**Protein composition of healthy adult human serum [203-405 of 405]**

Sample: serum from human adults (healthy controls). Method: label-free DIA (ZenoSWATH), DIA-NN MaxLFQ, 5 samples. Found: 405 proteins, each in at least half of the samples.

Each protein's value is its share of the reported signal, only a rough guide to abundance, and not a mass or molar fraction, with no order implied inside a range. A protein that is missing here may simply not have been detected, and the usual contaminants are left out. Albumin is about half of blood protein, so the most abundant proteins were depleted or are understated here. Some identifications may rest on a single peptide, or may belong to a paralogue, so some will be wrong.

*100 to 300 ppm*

| gene | description |
| --- | --- |
| A0A0J9YY99 | Ig-like domain-containing protein |
| CD14 | Monocyte differentiation antigen CD14 |
| CDH5 | Cadherin-5 |
| CFP | Properdin |
| COMP | Cartilage oligomeric matrix protein |
| F11 | Coagulation factor XI |
| HGFAC | Hepatocyte growth factor activator serine protease |
| IGF2 | Insulin-like growth factor 2 |
| IGFBP3 | Insulin-like growth factor-binding protein 3 |
| IGHV1-18 | Immunoglobulin heavy variable 1-18 |
| IGHV1-2 | Immunoglobulin heavy variable 1-2 |
| IGHV2-26 | Immunoglobulin heavy variable 2-26 |
| IGHV3-13 | Immunoglobulin heavy variable 3-13 |
| IGHV3-38 | Probable non-functional immunoglobulin heavy variable 3-38 |
| IGHV3-43 | Immunoglobulin heavy variable 3-43 |
| IGKJ1 | Immunoglobulin kappa joining 1 |
| IGKV1D-16 | Immunoglobulin kappa variable 1D-16 |
| IGLV1-36 | Immunoglobulin lambda variable 1-36 |
| IGLV2-18 | Immunoglobulin lambda variable 2-18 |
| IGLV3-1 | Immunoglobulin lambda variable 3-1 |
| IGLV4-69 | Immunoglobulin lambda variable 4-69 |
| IGLV5-45 | Immunoglobulin lambda variable 5-45 |
| IGLV6-57 | Immunoglobulin lambda variable 6-57 |
| IL1RAP | Interleukin-1 receptor accessory protein |
| LBP | Lipopolysaccharide-binding protein |
| LCAT | Phosphatidylcholine-sterol acyltransferase |
| LGALS3BP | Galectin-3-binding protein |
| LPA | Apolipoprotein(a) |
| LYZ | Lysozyme C |
| MASP1 | Mannan-binding lectin serine protease 1 |
| MST1 | Hepatocyte growth factor-like protein |
| PLTP | Phospholipid transfer protein |
| PRG4 | Proteoglycan 4 |
| PZP | Pregnancy zone protein |
| SERPINA10 | Protein Z-dependent protease inhibitor |
| SPP2 | Secreted phosphoprotein 24 |
| VWF | von Willebrand factor |

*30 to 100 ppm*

| symbol | protein name |
| --- | --- |
| ACTB/ACTG1 | Actin, cytoplasmic 1 |
| ACTBL2 | Beta-actin-like protein 2 |
| ADIPOQ | Adiponectin |
| ANG | Angiogenin |
| APMAP | Adipocyte plasma membrane-associated protein |
| APOL3 | Apolipoprotein L3 |
| CA1 | Carbonic anhydrase 1 |
| CD44 | CD44 antigen |
| CETP | Cholesteryl ester transfer protein |
| CFHR3 | Complement factor H-related protein 3 |
| CFHR4 | Complement factor H-related protein 4 |
| CHL1 | Neural cell adhesion molecule L1-like protein |
| CRISP3 | Cysteine-rich secretory protein 3 |
| CRTAC1 | Cartilage acidic protein 1 |
| DBH | Dopamine beta-hydroxylase |
| DEFA1 | Neutrophil defensin 1 |
| EFEMP1 | EGF-containing fibulin-like extracellular matrix protein 1 |
| F13A1 | Coagulation factor XIII A chain |
| F7 | Coagulation factor VII |
| FCGBP | IgGFc-binding protein |
| FCN2 | Ficolin-2 |
| FGB | Fibrinogen beta chain |
| FGG | Fibrinogen gamma chain |
| GP1BA | Platelet glycoprotein Ib alpha chain |
| GP5 | Platelet glycoprotein V |
| HBG1 | Hemoglobin subunit gamma-1 |
| HSP90B1 | Endoplasmin |
| HSPA5 | Endoplasmic reticulum chaperone BiP |
| HSPG2 | Basement membrane-specific heparan sulfate proteoglycan core protein |
| IGHV1-3 | Immunoglobulin heavy variable 1-3 |
| IGHV1-45 | Immunoglobulin heavy variable 1-45 |
| IGHV1-69 | Immunoglobulin heavy variable 1-69 |
| IGHV1-8 | Immunoglobulin heavy variable 1-8 |
| IGHV3-38-3 | Probable non-functional immunoglobulin heavy variable 3-38-3 |
| IGHV3-64 | Immunoglobulin heavy variable 3-64 |
| IGHV3-74 | Immunoglobulin heavy variable 3-74 |
| IGHV4OR15-8 | Immunoglobulin heavy variable 4/OR15-8 (non-functional) |
| IGKJ3 | Immunoglobulin kappa joining 3 |
| IGKJ5 | Immunoglobulin kappa joining 5 |
| IGKV2-30 | Immunoglobulin kappa variable 2-30 |
| IGKV2-40/IGKV2D-40 | Immunoglobulin kappa variable 2-40 |
| IGKV6D-21 | Immunoglobulin kappa variable 6D-21 |
| IGLV2-23 | Immunoglobulin lambda variable 2-23 |
| IGLV7-43 | Immunoglobulin lambda variable 7-43 |
| LDHB | L-lactate dehydrogenase B chain |
| LRIG1 | Leucine-rich repeats and immunoglobulin-like domains protein 1 |
| LTF | Lactotransferrin |
| LYVE1 | Lymphatic vessel endothelial hyaluronic acid receptor 1 |
| MASP2 | Mannan-binding lectin serine protease 2 |
| PFN1 | Profilin-1 |
| PI16 | Peptidase inhibitor 16 |
| PIGR | Polymeric immunoglobulin receptor |
| PTGDS | Prostaglandin-H2 D-isomerase |
| RARRES2 | Retinoic acid receptor responder protein 2 |
| SELL | L-selectin |
| SERPINA5 | Plasma serine protease inhibitor |
| SHBG | Sex hormone-binding globulin |
| SPARC | SPARC |
| SRCAP | Helicase SRCAP |
| SRGN | Serglycin |
| TNC | Tenascin |
| VCAM1 | Vascular cell adhesion protein 1 |

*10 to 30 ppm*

| symbol | protein |
| --- | --- |
| ACTC1/ACTA1 | Actin, alpha cardiac muscle 1 |
| ANPEP | Aminopeptidase N |
| AOC3 | Amine oxidase [copper-containing] 3 |
| CAMP | Cathelicidin antimicrobial peptide |
| CAT | Catalase |
| CD163 | Scavenger receptor cysteine-rich type 1 protein M130 |
| CDH13 | Cadherin-13 |
| COL18A1 | Collagen alpha-1(XVIII) chain |
| COL6A3 | Collagen alpha-3(VI) chain |
| COLEC10 | Collectin-10 |
| COLEC11 | Collectin-11 |
| CSF1R | Macrophage colony-stimulating factor 1 receptor |
| CTBS | Di-N-acetylchitobiase |
| FCGR3A | Low affinity immunoglobulin gamma Fc region receptor III-A |
| FUCA1 | Tissue alpha-L-fucosidase |
| GGH | Gamma-glutamyl hydrolase |
| GNPTG | N-acetylglucosamine-1-phosphotransferase subunit gamma |
| H4C1 | Histone H4 |
| ICAM1 | Intercellular adhesion molecule 1 |
| ICAM2 | Intercellular adhesion molecule 2 |
| IGF1 | Insulin-like growth factor 1 |
| IGFBP2 | Insulin-like growth factor-binding protein 2 |
| IGFBP4 | Insulin-like growth factor-binding protein 4 |
| IGFBP6 | Insulin-like growth factor-binding protein 6 |
| IGFBP7 | Insulin-like growth factor-binding protein 7 |
| IGHV1-24 | Immunoglobulin heavy variable 1-24 |
| IGKV1-37/IGKV1D-37 | Probable non-functional immunoglobulinn kappa variable 1-37 |
| IGKV1D-8 | Immunoglobulin kappa variable 1D-8 |
| IGKV6-21 | Immunoglobulin kappa variable 6-21 |
| INHBC | Inhibin beta C chain |
| KRTDAP | Keratinocyte differentiation-associated protein |
| LDHA | L-lactate dehydrogenase A chain |
| LRP1 | Prolow-density lipoprotein receptor-related protein 1 |
| MAN1A1 | Mannosyl-oligosaccharide 1,2-alpha-mannosidase IA |
| MCAM | Cell surface glycoprotein MUC18 |
| MGP | Matrix Gla protein |
| MINPP1 | Multiple inositol polyphosphate phosphatase 1 |
| MMP2 | 72 kDa type IV collagenase |
| MMRN1 | Multimerin-1 |
| MMRN2 | Multimerin-2 |
| NCAM1 | Neural cell adhesion molecule 1 |
| OAF | Out at first protein homolog |
| OGN | Mimecan |
| PCOLCE | Procollagen C-endopeptidase enhancer 1 |
| PF4V1 | Platelet factor 4 variant |
| POSTN | Periostin |
| PRDX2 | Peroxiredoxin-2 |
| PROCR | Endothelial protein C receptor |
| PSAP | Prosaposin |
| PVR | Poliovirus receptor |
| RNASE1 | Ribonuclease pancreatic |
| RPS27A/UBB/UBC/… | Ubiquitin-ribosomal protein eS31 fusion protein |
| SERPINA11 | Serpin A11 |
| SFTPB | Pulmonary surfactant-associated protein B |
| SOD3 | Extracellular superoxide dismutase [Cu-Zn] |
| TFRC | Transferrin receptor protein 1 |
| THBS4 | Thrombospondin-4 |
| TIMP1 | Metalloproteinase inhibitor 1 |
| TNXB | Tenascin-X |
| VASN | Vasorin |
| VIPR2 | Vasoactive intestinal polypeptide receptor 2 |

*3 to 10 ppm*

| gene | protein |
| --- | --- |
| ADAMTSL4 | ADAMTS-like protein 4 |
| ALCAM | CD166 antigen |
| ALDOA | Fructose-bisphosphate aldolase A |
| ANGPTL3 | Angiopoietin-related protein 3 |
| APOA5 | Apolipoprotein A-V |
| APP | Amyloid-beta precursor protein |
| CCL14 | C-C motif chemokine 14 |
| CD93 | Complement component C1q receptor |
| CDH1 | Cadherin-1 |
| CHGA | Chromogranin-A |
| COL1A1 | Collagen alpha-1(I) chain |
| CST6 | Cystatin-M |
| DAG1 | Dystroglycan 1 |
| DSG2 | Desmoglein-2 |
| ENPP2 | Autotaxin |
| FUCA2 | Plasma alpha-L-fucosidase |
| GAPDH | Glyceraldehyde-3-phosphate dehydrogenase |
| GLIPR2 | Golgi-associated plant pathogenesis-related protein 1 |
| ICOSLG | ICOS ligand |
| IGLV1-44 | Immunoglobulin lambda variable 1-44 |
| IGLV3-12 | Immunoglobulin lambda variable 3-12 |
| ISLR | Immunoglobulin superfamily containing leucine-rich repeat protein |
| LAMP1 | Lysosome-associated membrane glycoprotein 1 |
| MAN2A1 | Alpha-mannosidase 2 |
| NRP1 | Neuropilin-1 |
| OLFM1 | Noelin |
| PCSK9 | Proprotein convertase subtilisin/kexin type 9 |
| PEPD | Xaa-Pro dipeptidase |
| PKM | Pyruvate kinase PKM |
| PLXDC2 | Plexin domain-containing protein 2 |
| PPIA | Peptidyl-prolyl cis-trans isomerase A |
| PRG2 | Bone marrow proteoglycan |
| PTPRG | Receptor-type tyrosine-protein phosphatase gamma |
| PTPRJ | Receptor-type tyrosine-protein phosphatase eta |
| RNASE4 | Ribonuclease 4 |
| SEMA4B | Semaphorin-4B |
| SERPINE1 | Plasminogen activator inhibitor 1 |
| SLC3A2 | Amino acid transporter heavy chain SLC3A2 |
| SPARCL1 | SPARC-like protein 1 |
| VNN1 | Pantetheinase |

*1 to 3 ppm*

| gene name | protein name |
| --- | --- |
| HPSE | Heparanase |
| LAMP2 | Lysosome-associated membrane glycoprotein 2 |
| SCGB3A1 | Secretoglobin family 3A member 1 |